**Complement factor H (Cfh), Rattus norvegicus [G3V9R2]**

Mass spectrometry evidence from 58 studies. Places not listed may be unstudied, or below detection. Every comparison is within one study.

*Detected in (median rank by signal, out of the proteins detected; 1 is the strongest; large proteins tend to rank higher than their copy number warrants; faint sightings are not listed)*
- cerebrospinal fluid [#22 of 730 (2 studies, 15 to 30)]
- blood serum [#28 of 660 (2 studies, 27 to 29)]
- biotube graft [#110 of 1600 (1 study)]
- blood plasma [#44 of 230 (3 studies, 34 to 49)]
- skin [#82 of 780 (1 study)]
- bronchoalveolar lavage fluid [#100 of 470 (1 study)]
- left atrium [#400 of 5600 (1 study)]
- right atrium [#420 of 5700 (1 study)]
- neurointermediate lobe of pituitary [#740 of 7400 (2 studies, 610 to 860)]
- right ventricle [#660 of 5300 (1 study)]
- left ventricle [#680 of 5400 (1 study)]
- lung [#1000 of 7600 (2 studies, 780 to 1300)]
- blood [#500 of 1400 (1 study)]
- liver microtissues [#400 of 880 (1 study)]
- heart [#920 of 4400 (7 studies, 470 to 1400)]
- urine [#640 of 1900 (1 study)]
- heart left ventricle [#910 of 3300 (4 studies, 250 to 1500)]
- liver [#1100 of 3700 (7 studies, 810 to 1600)]
- cochlea [#850 of 2000 (1 study)]
- frontal cortex [#1600 of 6700 (1 study)]
- heart primordium [#1700 of 7200 (1 study)]
- primitive heart tube [#1700 of 7100 (1 study)]
- thymus [#1300 of 3800 (1 study)]
- kidney [#2200 of 7300 (3 studies, 860 to 2300)]
- colon [#1100 of 1800 (1 study)]
- ovary [#1300 of 2400 (1 study)]
- skeletal muscle [#1700 of 3400 (1 study)]
- nucleus accumbens [#2400 of 5900 (2 studies, 2300 to 2400)]
- submandibular gland [#2200 of 4700 (1 study)]
- trigeminal ganglion [#2700 of 4800 (1 study)]
- brain [#3100 of 6100 (2 studies, 1900 to 4400)]
- hippocampus [#3500 of 6800 (4 studies, 2500 to 5400)]
- glomerulus [#3300 of 6200 (1 study)]
- medial prefrontal cortex [#2900 of 4500 (1 study)]
- NR8383 cells [#3300 of 6000 (1 study)]
- spinal cord [#3500 of 6700 (2 studies, 3100 to 3900)]
- testis [#3600 of 5600 (1 study)]

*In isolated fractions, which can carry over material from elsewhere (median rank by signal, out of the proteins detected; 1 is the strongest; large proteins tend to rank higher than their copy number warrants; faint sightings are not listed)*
- blood plasma, depleted of abundant proteins [#78 of 2800 (2 studies, 23 to 130)]
- liver, microsomes [#510 of 5400 (1 study)]
- primary hepatocytes, culture medium [#220 of 720 (1 study)]
- cultured neuronal cells, culture medium [#630 of 2900 (1 study)]
- right ventricle, mitochondria [#700 of 2500 (1 study)]
- frontal cortex, synaptosomes [#2000 of 6700 (1 study)]

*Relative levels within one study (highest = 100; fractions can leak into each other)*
- lung 100, skeletal muscle 57, kidney 46, testis 22

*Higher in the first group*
- Walker 256 tumour-bearing vs healthy control, both sedentary, in blood serum of adult rats: 1.7x (n=5)
- trained Walker 256 tumour-bearing vs healthy sedentary control, in blood serum of adult rats: 1.6x (n=5)
- doxorubicin vs saline, in hearts of young Sprague-Dawley rats, males and females pooled: 1.8x (n=6)
- 4 h after 13.5 min ischemia-reperfusion vs early time point, without preconditioning, in left ventricular myocardium of adult male Sprague-Dawley rats: 2.2x (n=8)
- NHE6 knockout vs wild type, in hippocampus of young (1.5-month-old) male rats: 1.5x (n=7)
- NHE6 knockout vs wild type, in hippocampus of 8.5-month-old male rats: 1.6x (n=7)
- 3 h after oleic acid vs before treatment, in lung tissue of rats: 3.8x (n=3)
- 6 h after oleic acid vs before treatment, in lung tissue of rats: 3.3x (n=3)
- 24 h after oleic acid vs before treatment, in lung tissue of rats: 1.7x (n=3)
- cryoapplication spinal cord injury site vs intact (15 h), in spinal cord of adult Sprague-Dawley rats: 7.1x (n=2)

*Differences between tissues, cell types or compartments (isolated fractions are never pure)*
- tubules vs glomeruli, after ex vivo perifusion, in Rattus norvegicus: 8.3x lower (n=3)
- left atrium vs left ventricle, in heart tissue of rats: 1.7x higher (n=3)
- lung vs kidney, in Rattus norvegicus: 2x higher (n=4)
- right atrium vs right ventricle, in heart tissue of rats: 1.5x higher (n=3)
- testis vs kidney, in Rattus norvegicus: 2x lower (n=4)